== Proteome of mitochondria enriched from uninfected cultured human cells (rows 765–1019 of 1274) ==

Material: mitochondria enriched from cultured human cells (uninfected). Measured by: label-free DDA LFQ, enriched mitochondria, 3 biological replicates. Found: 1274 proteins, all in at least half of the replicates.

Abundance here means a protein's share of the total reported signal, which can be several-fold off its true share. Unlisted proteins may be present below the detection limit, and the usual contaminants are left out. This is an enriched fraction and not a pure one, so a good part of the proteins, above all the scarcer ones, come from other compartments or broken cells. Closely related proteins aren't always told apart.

PTRH1 – Peptidyl-tRNA hydrolase — 99 ppm
KIF2A – Kinesin-like protein KIF2A — 99 ppm, annotated in: cytoplasm and cytoskeleton
UBL4A – Ubiquitin-like protein 4A — 98 ppm, annotated in: cytoplasm and cytosol
HNRNPAB – Heterogeneous nuclear ribonucleoprotein A/B — 97 ppm
LYRM7 – Complex III assembly factor LYRM7 — 96 ppm, annotated in: mitochondrion
LMAN1 – Protein ERGIC-53 — 96 ppm, annotated in: endoplasmic reticulum and Golgi
LARS2 – Leucine--tRNA ligase, mitochondrial — 96 ppm, annotated in: mitochondrion
MIPEP – Mitochondrial intermediate peptidase — 96 ppm, annotated in: mitochondrion
NIFK – MKI67 FHA domain-interacting nucleolar phosphoprotein — 95 ppm, annotated in: nucleus and nucleolus
SLC25A12 – Electrogenic aspartate/glutamate antiporter SLC25A12, mitochondrial — 94 ppm, annotated in: mitochondrion
TOR1AIP1 – Torsin-1A-interacting protein 1 — 94 ppm, annotated in: nucleus
BAK1 – Bcl-2 homologous antagonist/killer — 94 ppm, annotated in: mitochondrion
IBA57 – Iron-sulfur cluster assembly factor IBA57, mitochondrial — 94 ppm, annotated in: mitochondrion
ECI1 – Enoyl-CoA delta isomerase 1, mitochondrial — 93 ppm, annotated in: mitochondrion
IVD – Isovaleryl-CoA dehydrogenase, mitochondrial — 92 ppm, annotated in: mitochondrion
CENPV – Centromere protein V — 92 ppm, annotated in: chromosome and centromere
L2HGDH – L-2-hydroxyglutarate dehydrogenase, mitochondrial — 91 ppm, annotated in: mitochondrion
SPCS2 – Signal peptidase complex subunit 2 — 90 ppm, annotated in: endoplasmic reticulum
RHOA – Transforming protein RhoA — 90 ppm, annotated in: cell membrane and cytoplasm
COQ5 – 2-methoxy-6-polyprenyl-1,4-benzoquinol methylase, mitochondrial — 90 ppm, annotated in: mitochondrion
NDUFB5 – NADH dehydrogenase [ubiquinone] 1 beta subcomplex subunit 5, mitochondrial — 89 ppm, annotated in: mitochondrion
MARCKS – Myristoylated alanine-rich C-kinase substrate — 89 ppm, annotated in: cell membrane and cytoplasm
COQ6 – Ubiquinone biosynthesis monooxygenase COQ6, mitochondrial — 88 ppm, annotated in: mitochondrion and Golgi
MTFP1 – Mitochondrial fission process protein 1 — 88 ppm, annotated in: mitochondrion
MTIF3 – Translation initiation factor IF-3, mitochondrial — 88 ppm, annotated in: mitochondrion
MTIF2 – Translation initiation factor IF-2, mitochondrial — 88 ppm, annotated in: mitochondrion
ILF3 – Interleukin enhancer-binding factor 3 — 88 ppm, annotated in: nucleus and nucleolus
TIMM17A – Mitochondrial import inner membrane translocase subunit Tim17-A — 87 ppm, annotated in: mitochondrion
HNRNPDL – Heterogeneous nuclear ribonucleoprotein D-like — 87 ppm, annotated in: nucleus and cytoplasm
COA4 – Cytochrome c oxidase assembly factor 4 homolog, mitochondrial — 86 ppm, annotated in: mitochondrion
SEC63 – Translocation protein SEC63 homolog — 86 ppm, annotated in: endoplasmic reticulum
NSUN2 – RNA cytosine C(5)-methyltransferase NSUN2 — 85 ppm, annotated in: nucleus and nucleolus
RAB1B – Ras-related protein Rab-1B — 85 ppm, annotated in: cytoplasm and membrane
GDAP1 – Ganglioside-induced differentiation-associated protein 1 — 85 ppm, annotated in: mitochondrion and cytoplasm
ERH – Enhancer of rudimentary homolog — 84 ppm, annotated in: nucleus
FBL – rRNA 2'-O-methyltransferase fibrillarin — 84 ppm, annotated in: nucleus and nucleolus
POR – NADPH--cytochrome P450 reductase — 84 ppm, annotated in: endoplasmic reticulum
DDRGK1 – DDRGK domain-containing protein 1 — 83 ppm, annotated in: endoplasmic reticulum
TUBA1B/TUBA4A – Tubulin alpha-1B chain — 83 ppm, annotated in: cytoplasm and cytoskeleton
CISD2 – CDGSH iron-sulfur domain-containing protein 2 — 83 ppm, annotated in: endoplasmic reticulum and mitochondrion
PPIL2 – RING-type E3 ubiquitin-protein ligase PPIL2 — 83 ppm, annotated in: nucleus
RAB11FIP5 – Rab11 family-interacting protein 5 — 83 ppm, annotated in: cytoplasm and recycling endosome membrane
ELOC – Elongin-C — 82 ppm, annotated in: nucleus
DPM1 – Dolichol-phosphate mannosyltransferase subunit 1 — 82 ppm, annotated in: endoplasmic reticulum
ATPAF1 – ATP synthase mitochondrial F1 complex assembly factor 1 — 82 ppm, annotated in: mitochondrion
SEC62 – Translocation protein SEC62 — 82 ppm, annotated in: endoplasmic reticulum
ACSL3 – Fatty acid CoA ligase Acsl3 — 81 ppm, annotated in: mitochondrion and peroxisome
TIMM21 – Mitochondrial import inner membrane translocase subunit Tim21 — 81 ppm, annotated in: mitochondrion
ALDH9A1 – 4-trimethylaminobutyraldehyde dehydrogenase — 81 ppm, annotated in: cytoplasm and cytosol
RRP7A – Ribosomal RNA-processing protein 7 homolog A — 81 ppm, annotated in: nucleus and nucleolus
DNAJB11 – DnaJ homolog subfamily B member 11 — 80 ppm, annotated in: endoplasmic reticulum
NDUFAB1 – Acyl carrier protein, mitochondrial — 79 ppm, annotated in: mitochondrion
TMEM177 – Transmembrane protein 177 — 79 ppm, annotated in: mitochondrion
CDK11B/CDK11A – Cyclin-dependent kinase 11B — 79 ppm, annotated in: cytoplasm and nucleus
PINX1 – PIN2/TERF1-interacting telomerase inhibitor 1 — 79 ppm, annotated in: nucleus and nucleolus
BCKDHA – 2-oxoisovalerate dehydrogenase subunit alpha, mitochondrial — 79 ppm, annotated in: mitochondrion
EARS2 – Nondiscriminating glutamyl-tRNA synthetase EARS2, mitochondrial — 78 ppm, annotated in: mitochondrion
TWNK – Twinkle mtDNA helicase — 78 ppm, annotated in: mitochondrion
BCKDK – Branched-chain alpha-ketoacid dehydrogenase kinase — 77 ppm, annotated in: mitochondrion
ELOB – Elongin-B — 77 ppm, annotated in: nucleus
HNRNPL – Heterogeneous nuclear ribonucleoprotein L — 77 ppm, annotated in: nucleus and nucleoplasm
SLC27A4 – Long-chain fatty acid transport protein 4 — 77 ppm, annotated in: endoplasmic reticulum
PGRMC2 – Membrane-associated progesterone receptor component 2 — 76 ppm, annotated in: membrane and nucleus
MRPS24 – Small ribosomal subunit protein uS3m — 76 ppm, annotated in: mitochondrion
TMEM11 – Transmembrane protein 11, mitochondrial — 76 ppm, annotated in: mitochondrion
ABHD10 – Palmitoyl-protein thioesterase ABHD10, mitochondrial — 76 ppm, annotated in: mitochondrion
CISD3 – CDGSH iron-sulfur domain-containing protein 3, mitochondrial — 75 ppm, annotated in: mitochondrion
HNRNPH1 – Heterogeneous nuclear ribonucleoprotein H — 75 ppm, annotated in: nucleus and nucleoplasm
WDR77 – Methylosome protein WDR77 — 75 ppm, annotated in: nucleus and cytoplasm
OPA3 – Optic atrophy 3 protein — 74 ppm, annotated in: mitochondrion
SRP54 – Signal recognition particle subunit SRP54 — 74 ppm, annotated in: nucleus and cytoplasm
GNB2 – Guanine nucleotide-binding protein G(I)/G(S)/G(T) subunit beta-2 — 73 ppm, annotated in: cytoplasm and perinuclear region
COX14 – Cytochrome c oxidase assembly protein COX14 — 73 ppm, annotated in: mitochondrion
YBEY – Endoribonuclease YbeY — 73 ppm, annotated in: nucleus
TMPO – Lamina-associated polypeptide 2, isoform alpha — 73 ppm, annotated in: nucleus and chromosome
GPATCH4 – G patch domain-containing protein 4 — 73 ppm
SCP2 – Sterol carrier protein 2 — 71 ppm, annotated in: peroxisome and cytoplasm
RCC1 – Regulator of chromosome condensation — 71 ppm, annotated in: nucleus and chromosome
SNRPD3 – Small nuclear ribonucleoprotein Sm D3 — 70 ppm, annotated in: cytoplasm and cytosol
MFN1 – Mitofusin-1 — 70 ppm, annotated in: mitochondrion and cytoplasm
HIBCH – 3-hydroxyisobutyryl-CoA hydrolase, mitochondrial — 70 ppm, annotated in: mitochondrion
SF3B5 – Splicing factor 3B subunit 5 — 70 ppm, annotated in: nucleus
LACTB – Serine beta-lactamase-like protein LACTB, mitochondrial — 70 ppm, annotated in: mitochondrion
ASPH – Aspartyl/asparaginyl beta-hydroxylase — 70 ppm, annotated in: endoplasmic reticulum and sarcoplasmic reticulum membrane
PMAIP1 – Phorbol-12-myristate-13-acetate-induced protein 1 — 70 ppm, annotated in: mitochondrion
AK3 – GTP:AMP phosphotransferase AK3, mitochondrial — 69 ppm, annotated in: mitochondrion
ESYT1 – Extended synaptotagmin-1 — 69 ppm, annotated in: endoplasmic reticulum and cell membrane
ACADVL – Very long-chain specific acyl-CoA dehydrogenase, mitochondrial — 69 ppm, annotated in: mitochondrion
CPT1A – Carnitine O-palmitoyltransferase 1, liver isoform — 69 ppm, annotated in: mitochondrion
NFX1 – Transcriptional repressor NF-X1 — 69 ppm, annotated in: nucleus
TXNDC5 – Thioredoxin domain-containing protein 5 — 69 ppm, annotated in: endoplasmic reticulum
BPHL – Serine hydrolase BPHL — 68 ppm, annotated in: mitochondrion
UFL1 – E3 UFM1-protein ligase 1 — 68 ppm, annotated in: endoplasmic reticulum and cytoplasm
RAB8A – Ras-related protein Rab-8A — 68 ppm, annotated in: cell membrane and Golgi
SDF2L1 – Stromal cell-derived factor 2-like protein 1 — 68 ppm, annotated in: endoplasmic reticulum
ANKLE2 – Ankyrin repeat and LEM domain-containing protein 2 — 67 ppm, annotated in: endoplasmic reticulum
SNRPD2 – Small nuclear ribonucleoprotein Sm D2 — 67 ppm, annotated in: cytoplasm and cytosol
SLC25A21 – Mitochondrial 2-oxodicarboxylate carrier — 67 ppm, annotated in: mitochondrion
NSUN4 – 5-cytosine rRNA methyltransferase NSUN4 — 67 ppm, annotated in: mitochondrion
FAR1 – Fatty acyl-CoA reductase 1 — 66 ppm, annotated in: peroxisome
P3H1 – Prolyl 3-hydroxylase 1 — 66 ppm, annotated in: endoplasmic reticulum and secreted
ME2 – NAD-dependent malic enzyme, mitochondrial — 66 ppm, annotated in: mitochondrion
LMNB2 – Lamin-B2 — 66 ppm, annotated in: nucleus
RDH14 – Retinol dehydrogenase 14 — 65 ppm
NAT10 – RNA cytidine acetyltransferase — 65 ppm, annotated in: nucleus and nucleolus
YARS2 – Tyrosine--tRNA ligase, mitochondrial — 65 ppm, annotated in: mitochondrion
HMGN1 – Non-histone chromosomal protein HMG-14 — 65 ppm, annotated in: nucleus and cytoplasm
FDX1 – Adrenodoxin, mitochondrial — 65 ppm, annotated in: mitochondrion
RTCB – RNA-splicing ligase RtcB homolog — 64 ppm, annotated in: nucleus and cytoplasm
GNG5 – Guanine nucleotide-binding protein G(I)/G(S)/G(O) subunit gamma-5 — 64 ppm, annotated in: cell membrane
RRP1 – Ribosomal RNA processing protein 1 homolog A — 64 ppm, annotated in: nucleus and nucleolus
KARS1 – Lysine--tRNA ligase — 63 ppm, annotated in: cytoplasm and cytosol
MMAB – Corrinoid adenosyltransferase MMAB — 62 ppm, annotated in: mitochondrion
DCAF13 – DDB1- and CUL4-associated factor 13 — 62 ppm, annotated in: nucleus and nucleolus
NGRN – Neugrin — 62 ppm, annotated in: nucleus and secreted
FAHD1 – Oxaloacetate tautomerase FAHD1, mitochondrial — 62 ppm, annotated in: mitochondrion and cytoplasm
AUH – Methylglutaconyl-CoA hydratase, mitochondrial — 62 ppm, annotated in: mitochondrion
P4HA1 – Prolyl 4-hydroxylase subunit alpha-1 — 62 ppm, annotated in: endoplasmic reticulum
SARS2 – Serine--tRNA ligase, mitochondrial — 62 ppm, annotated in: mitochondrion
PCBP1 – Poly(rC)-binding protein 1 — 62 ppm, annotated in: nucleus and cytoplasm
VWA8 – von Willebrand factor A domain-containing protein 8 — 61 ppm, annotated in: mitochondrion and peroxisome
TRIAP1 – TP53-regulated inhibitor of apoptosis 1 — 61 ppm, annotated in: mitochondrion
EMC8 – ER membrane protein complex subunit 8 — 61 ppm, annotated in: endoplasmic reticulum
NDUFC1 – NADH dehydrogenase [ubiquinone] 1 subunit C1, mitochondrial — 61 ppm, annotated in: mitochondrion
LBR – Delta(14)-sterol reductase LBR — 60 ppm, annotated in: nucleus and endoplasmic reticulum
FASTKD5 – FAST kinase domain-containing protein 5, mitochondrial — 60 ppm, annotated in: mitochondrion
CHERP – Calcium homeostasis endoplasmic reticulum protein — 60 ppm, annotated in: cytoplasm and perinuclear region
ISOC2 – Isochorismatase domain-containing protein 2 — 60 ppm, annotated in: cytoplasm and nucleus
METTL17 – Ribosome assembly protein METTL17, mitochondrial — 60 ppm, annotated in: mitochondrion
HTRA2 – Serine protease HTRA2, mitochondrial — 60 ppm, annotated in: mitochondrion and endoplasmic reticulum
TMEM70 – Transmembrane protein 70, mitochondrial — 60 ppm, annotated in: mitochondrion
MPC1 – Mitochondrial pyruvate carrier 1 — 59 ppm, annotated in: mitochondrion
SMIM8 – Small integral membrane protein 8 — 59 ppm, annotated in: membrane
KLF16 – Krueppel-like factor 16 — 59 ppm, annotated in: nucleus
MCCC1 – Methylcrotonoyl-CoA carboxylase subunit alpha, mitochondrial — 59 ppm, annotated in: mitochondrion
PARS2 – Probable proline--tRNA ligase, mitochondrial — 58 ppm, annotated in: mitochondrion
DDX1 – ATP-dependent RNA helicase DDX1 — 58 ppm, annotated in: nucleus and cytoplasm
CCDC86 – Coiled-coil domain-containing protein 86 — 57 ppm, annotated in: nucleus and chromosome
LSM14B – Protein LSM14 homolog B — 57 ppm, annotated in: cytoplasm and cytoplasmic ribonucleoprotein granule
EMC3 – ER membrane protein complex subunit 3 — 57 ppm, annotated in: endoplasmic reticulum
HOXB9 – Homeobox protein Hox-B9 — 57 ppm, annotated in: nucleus
BCS1L – Mitochondrial chaperone BCS1 — 57 ppm, annotated in: mitochondrion
TXN2 – Thioredoxin, mitochondrial — 57 ppm, annotated in: mitochondrion
KPNB1 – Importin subunit beta-1 — 57 ppm, annotated in: cytoplasm and nucleus
ALDH3A2 – Aldehyde dehydrogenase family 3 member A2 — 57 ppm, annotated in: microsome membrane and endoplasmic reticulum
HSDL1 – Inactive hydroxysteroid dehydrogenase-like protein 1 — 56 ppm, annotated in: mitochondrion
SURF1 – Surfeit locus protein 1 — 56 ppm, annotated in: mitochondrion
HOXB6 – Homeobox protein Hox-B6 — 56 ppm, annotated in: nucleus
NDUFV3 – NADH dehydrogenase [ubiquinone] flavoprotein 3, mitochondrial — 55 ppm, annotated in: mitochondrion
DUSP11 – RNA/RNP complex-1-interacting phosphatase — 55 ppm, annotated in: nucleus
CCDC90B – Coiled-coil domain-containing protein 90B, mitochondrial — 54 ppm, annotated in: mitochondrion
MUL1 – Mitochondrial ubiquitin ligase activator of NFKB 1 — 54 ppm, annotated in: mitochondrion and peroxisome
PEX14 – Peroxisomal membrane protein PEX14 — 54 ppm, annotated in: peroxisome
M0QYT0 – RRM domain-containing protein — 54 ppm
XPNPEP3 – Xaa-Pro aminopeptidase 3 — 54 ppm, annotated in: mitochondrion and cytoplasm
DHX9 – ATP-dependent RNA helicase A — 54 ppm, annotated in: nucleus and nucleoplasm
COA5 – Cytochrome c oxidase assembly factor 5 — 54 ppm
TMEM109 – Voltage-gated monoatomic cation channel TMEM109 — 54 ppm, annotated in: nucleus and endoplasmic reticulum
ZMPSTE24 – CAAX prenyl protease 1 homolog — 53 ppm, annotated in: endoplasmic reticulum and nucleus
TMED9 – Transmembrane emp24 domain-containing protein 9 — 53 ppm, annotated in: endoplasmic reticulum and Golgi
RPS19BP1 – Active regulator of SIRT1 — 53 ppm, annotated in: nucleus and nucleolus
PDIA5 – Protein disulfide-isomerase A5 — 52 ppm, annotated in: endoplasmic reticulum
EIF3G – Eukaryotic translation initiation factor 3 subunit G — 52 ppm, annotated in: cytoplasm and nucleus
GPT2 – Alanine aminotransferase 2 — 52 ppm
SLC25A20 – Mitochondrial carnitine/acylcarnitine carrier protein — 52 ppm, annotated in: mitochondrion
RPS12 – Small ribosomal subunit protein eS12 — 51 ppm, annotated in: cytoplasm and nucleus
ATXN2L – Ataxin-2-like protein — 51 ppm, annotated in: membrane and cytoplasm
ABCF2 – ATP-binding cassette sub-family F member 2 — 51 ppm
RBFA – Putative ribosome-binding factor A, mitochondrial — 51 ppm, annotated in: mitochondrion
MEAF6 – Chromatin modification-related protein MEAF6 — 51 ppm, annotated in: nucleus and nucleolus
ALDH1L2 – Mitochondrial 10-formyltetrahydrofolate dehydrogenase — 51 ppm, annotated in: mitochondrion
SELENOH – Selenoprotein H — 50 ppm
PC – Pyruvate carboxylase, mitochondrial — 50 ppm, annotated in: mitochondrion
COQ8B – Atypical kinase COQ8B, mitochondrial — 50 ppm, annotated in: mitochondrion and cytoplasm
GNAS – Guanine nucleotide-binding protein G(s) subunit alpha isoforms short — 50 ppm, annotated in: cell membrane
EIF4G1 – Eukaryotic translation initiation factor 4 gamma 1 — 50 ppm
RAB1A – Ras-related protein Rab-1A — 49 ppm, annotated in: Golgi and endoplasmic reticulum
UQCR11 – Cytochrome b-c1 complex subunit 10 — 49 ppm, annotated in: mitochondrion
SLC25A15 – Mitochondrial ornithine transporter 1 — 49 ppm, annotated in: mitochondrion
COA1 – Cytochrome c oxidase assembly factor 1 homolog — 49 ppm, annotated in: mitochondrion
BAX – Apoptosis regulator BAX — 49 ppm, annotated in: mitochondrion and cytoplasm
OGDH – 2-oxoglutarate dehydrogenase complex component E1 — 48 ppm, annotated in: mitochondrion and nucleus
UPF1 – Regulator of nonsense transcripts 1 — 48 ppm, annotated in: cytoplasm and p-body
HSP90AA1 – Heat shock protein HSP 90-alpha — 48 ppm, annotated in: nucleus and cytoplasm
RAB6A – Ras-related protein Rab-6A — 48 ppm, annotated in: Golgi and cytoplasmic vesicle
MTARC2 – Mitochondrial amidoxime reducing component 2 — 48 ppm, annotated in: mitochondrion and peroxisome
MTX3 – Metaxin-3 — 48 ppm, annotated in: mitochondrion
ALKBH5 – RNA demethylase ALKBH5 — 47 ppm, annotated in: nucleus
CAPRIN1 – Caprin-1 — 47 ppm, annotated in: cytoplasm and cytoplasmic ribonucleoprotein granule
DCAKD – Dephospho-CoA kinase domain-containing protein — 47 ppm
NCBP2AS2 – Protein NCBP2AS2 — 47 ppm
RAB2A – Ras-related protein Rab-2A — 47 ppm, annotated in: endoplasmic reticulum and melanosome
PPIL4 – Peptidyl-prolyl cis-trans isomerase-like 4 — 47 ppm, annotated in: nucleus
ALDH6A1 – Methylmalonate-semialdehyde/malonate-semialdehyde dehydrogenase [acylating], mitochondrial — 47 ppm, annotated in: mitochondrion
TFRC – Transferrin receptor protein 1 — 47 ppm, annotated in: cell membrane and melanosome
ERP44 – Endoplasmic reticulum resident protein 44 — 47 ppm, annotated in: endoplasmic reticulum
GCSH – Glycine cleavage system H protein, mitochondrial — 47 ppm, annotated in: mitochondrion
SRP68 – Signal recognition particle subunit SRP68 — 47 ppm, annotated in: cytoplasm and nucleus
CKAP2 – Cytoskeleton-associated protein 2 — 46 ppm, annotated in: cytoplasm and cytoskeleton
TMX2 – Thioredoxin-related transmembrane protein 2 — 46 ppm, annotated in: endoplasmic reticulum and mitochondrion
PLGRKT – Plasminogen receptor (KT) — 46 ppm, annotated in: cell membrane
RP9 – Retinitis pigmentosa 9 protein — 46 ppm, annotated in: nucleus
MTFR2 – Mitochondrial fission regulator 2 — 46 ppm, annotated in: mitochondrion
SLC25A25 – Mitochondrial adenyl nucleotide antiporter SLC25A25 — 46 ppm, annotated in: mitochondrion
KIF2C – Kinesin-like protein KIF2C — 46 ppm, annotated in: cytoplasm and cytoskeleton
RSL1D1 – Ribosomal L1 domain-containing protein 1 — 46 ppm, annotated in: nucleus and nucleolus
RRP36 – Ribosomal RNA processing protein 36 homolog — 46 ppm, annotated in: nucleus and nucleolus
COLGALT1 – Procollagen galactosyltransferase 1 — 46 ppm, annotated in: endoplasmic reticulum
LARP1 – La-related protein 1 — 45 ppm, annotated in: cytoplasm and cytoplasmic granule
CEP131 – Centrosomal protein of 131 kDa — 45 ppm, annotated in: cytoplasm and cytoskeleton
RANBP2 – E3 SUMO-protein ligase RanBP2 — 45 ppm, annotated in: nucleus and nuclear pore complex
PUS1 – Pseudouridylate synthase 1 homolog — 45 ppm, annotated in: mitochondrion and nucleus
C3 – Complement C3 — 45 ppm, annotated in: secreted and cell surface
COX11 – Cytochrome c oxidase assembly protein COX11, mitochondrial — 44 ppm, annotated in: mitochondrion
CHCHD7 – Coiled-coil-helix-coiled-coil-helix domain-containing protein 7 — 44 ppm, annotated in: mitochondrion
UQCC4 – Ubiquinol-cytochrome c reductase complex assembly factor 4 — 44 ppm, annotated in: mitochondrion
HLTF – Helicase-like transcription factor — 44 ppm, annotated in: cytoplasm and nucleus
RHOT1 – Mitochondrial Rho GTPase 1 — 43 ppm, annotated in: mitochondrion
SRRM2 – Serine/arginine repetitive matrix protein 2 — 43 ppm, annotated in: nucleus
UBTF – Nucleolar transcription factor 1 — 43 ppm
MTERF4 – Transcription termination factor 4, mitochondrial — 43 ppm, annotated in: mitochondrion
DDX56 – Probable ATP-dependent RNA helicase DDX56 — 43 ppm, annotated in: nucleus and nucleolus
CSNK1E – Casein kinase I isoform epsilon — 42 ppm, annotated in: cytoplasm and nucleus
RANGAP1 – Ran GTPase-activating protein 1 — 42 ppm, annotated in: cytoplasm and nucleus
RBM42 – RNA-binding protein 42 — 42 ppm, annotated in: nucleus and cytoplasm
CHP1 – Calcineurin B homologous protein 1 — 42 ppm, annotated in: nucleus and cytoplasm
CBR4 – 3-oxoacyl-[acyl-carrier-protein] reductase — 42 ppm, annotated in: mitochondrion
DIABLO – Diablo IAP-binding mitochondrial protein — 42 ppm, annotated in: mitochondrion and cytoplasm
DDX6 – Probable ATP-dependent RNA helicase DDX6 — 41 ppm, annotated in: cytoplasm and p-body
CDK5RAP3 – CDK5 regulatory subunit-associated protein 3 — 41 ppm, annotated in: endoplasmic reticulum and cytoplasm
GATB – Glutamyl-tRNA(Gln) amidotransferase subunit B, mitochondrial — 41 ppm, annotated in: mitochondrion
UQCC5 – Ubiquinol-cytochrome c reductase complex assembly factor 5 — 41 ppm, annotated in: mitochondrion
ARMC10 – Armadillo repeat-containing protein 10 — 41 ppm, annotated in: endoplasmic reticulum and mitochondrion
STX18 – Syntaxin-18 — 41 ppm, annotated in: endoplasmic reticulum and Golgi
ALDH4A1 – Delta-1-pyrroline-5-carboxylate dehydrogenase, mitochondrial — 41 ppm, annotated in: mitochondrion
MALSU1 – Mitochondrial assembly of ribosomal large subunit protein 1 — 41 ppm, annotated in: mitochondrion
HIBADH – 3-hydroxyisobutyrate dehydrogenase, mitochondrial — 41 ppm, annotated in: mitochondrion
FKBP10 – Peptidyl-prolyl cis-trans isomerase FKBP10 — 40 ppm, annotated in: endoplasmic reticulum
USP30 – Ubiquitin carboxyl-terminal hydrolase 30 — 40 ppm, annotated in: mitochondrion
THYN1 – Thymocyte nuclear protein 1 — 40 ppm, annotated in: nucleus
PIMREG – Protein PIMREG — 40 ppm, annotated in: nucleus and nucleolus
NFXL1 – NF-X1-type zinc finger protein NFXL1 — 40 ppm, annotated in: membrane
RAC1 – Ras-related C3 botulinum toxin substrate 1 — 40 ppm, annotated in: cell membrane and melanosome
SF3B2 – Splicing factor 3B subunit 2 — 39 ppm, annotated in: nucleus
SOAT1 – Sterol O-acyltransferase 1 — 39 ppm, annotated in: endoplasmic reticulum
MPST – 3-mercaptopyruvate sulfurtransferase — 39 ppm, annotated in: cytoplasm and mitochondrion
C1R – Complement C1r subcomponent — 39 ppm, annotated in: secreted and cell surface
CMAS – N-acylneuraminate cytidylyltransferase — 39 ppm, annotated in: nucleus
RPS21 – Small ribosomal subunit protein eS21 — 39 ppm, annotated in: cytoplasm and cytosol
ILVBL – 2-hydroxyacyl-CoA lyase 2 — 39 ppm, annotated in: endoplasmic reticulum
DCXR – L-xylulose reductase — 39 ppm, annotated in: membrane
GAPDH – Glyceraldehyde-3-phosphate dehydrogenase — 39 ppm, annotated in: cytoplasm and cytosol
LSG1 – Large subunit GTPase 1 homolog — 39 ppm, annotated in: cytoplasm and endoplasmic reticulum
RTN3 – Reticulon-3 — 38 ppm, annotated in: endoplasmic reticulum and Golgi
PNO1 – RNA-binding protein PNO1 — 38 ppm, annotated in: nucleus and nucleolus